Protein composition of crude honeybee (Apis mellifera) venom from Artvin Macahel, Türkiye

Crude venom was collected from Apis mellifera colonies in the Macahel area of Artvin in north-eastern Türkiye. It was digested with trypsin and measured by label-free LC–MS/MS. Honeybee venom is dominated by melittin, a small membrane-lysing peptide, together with phospholipase A2 and a set of smaller neuroactive and mast-cell-active peptides. Replicates are repeated injections of the same venom material, not separate colonies.

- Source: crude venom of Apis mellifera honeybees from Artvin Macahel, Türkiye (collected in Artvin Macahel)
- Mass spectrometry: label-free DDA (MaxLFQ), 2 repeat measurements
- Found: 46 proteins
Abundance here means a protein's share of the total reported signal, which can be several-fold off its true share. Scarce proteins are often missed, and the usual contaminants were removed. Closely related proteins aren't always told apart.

Melittin (MELT): 61%; Phospholipase A2 (P00630): 16%; Allergen Api m 6.03 / Api m 6.04 (P83563): 12%; Mast cell degranulating peptide (P01499): 4.9%; Secapin (P02852): 2.4%; Secapin-1 (C0HLU0): 0.38%; Phospholipase A2-like (LOC724436): 0.37%; Hyaluronidase (406146): 0.36%; Icarapin-like (Q5BLY4): 0.32%; Apamin (P01500): 0.31%.
PVF1 variant 1 (Pvf1): 0.3%; Tertiapin (P56587): 0.18%; Major royal jelly protein 9 (Mrjp9): 0.17%; Venom acid phosphatase Acph-1 (Q5BLY5): 0.12%; Omega-conotoxin-like protein 1 (H9KQJ7): 0.084%, detected in 1 of 2; Nucleobindin-2 (LOC408600): 0.066%; Chymotrypsin inhibitor (P56682): 0.051%; Venom serine protease 34 (Q8MQS8): 0.051%; Peptidyl-prolyl cis-trans isomerase (Ppib): 0.046%; Venom carboxylesterase-6 (B2D0J5): 0.042%.
Prosaposin isoform X1 (408808): 0.035%; Multiple coagulation factor deficiency protein 2 homolog (409790): 0.028%; Major royal jelly protein 1 (Mrjp1): 0.027%; Uncharacterized protein LOC102655788 (LOC102655788): 0.024%; Lysosomal Pro-X carboxypeptidase (551273): 0.024%; Selenoprotein F isoform X2 (410663): 0.023%; Venom serine carboxypeptidase (C9WMM5): 0.021%; Uncharacterized protein (A0A8U1DIW2): 0.021%; Uncharacterized protein LOC100577847 isoform X1 (100577847): 0.02%; Cysteine proteinase CG12163 isoform X1 (408851): 0.019%, detected in 1 of 2.
Carboxypeptidase D isoform X1 (LOC724816): 0.019%; Trypsin-5 isoform X1 (LOC102656186): 0.019%; DnaJ homolog shv (LOC552223): 0.017%; Endoplasmic reticulum resident protein 29 (724341): 0.017%; Major royal jelly protein 8 (Mrjp8): 0.016%; Venom dipeptidyl peptidase 4 (B2D0J4): 0.016%; Venom acid phosphatase Acph-1 (725215): 0.016%; peptidylglycine monooxygenase (LOC412898): 0.014%; Uncharacterized protein LOC100578816 (LOC100578816): 0.013%; Odorant binding protein 14 precursor (Obp14): 0.012%, detected in 1 of 2.
CLIP domain-containing serine protease (550671): 0.011%, detected in 1 of 2; Major royal jelly protein 3 (Mrjp3): 0.009%, detected in 1 of 2; Uncharacterized protein LOC100577054 isoform X1 (LOC100577054): 0.0085%, detected in 1 of 2; Major royal jelly protein 2 (Mrjp2): 0.0042%, detected in 1 of 2; Apolipophorins (LOC408961): 0.0021%, detected in 1 of 2; Major royal jelly protein 5 (Mrjp5): 0.00075%, detected in 1 of 2.

Melittin heads the list, followed by phospholipase A2, the Api m 6 allergen and mast cell degranulating peptide, which is the classic makeup of honeybee venom. Several major royal jelly proteins appear at low levels and may come from other glands or from collection. Short peptides such as apamin and tertiapin give few tryptic peptides, so their intensity-based estimates are less certain than those of larger proteins.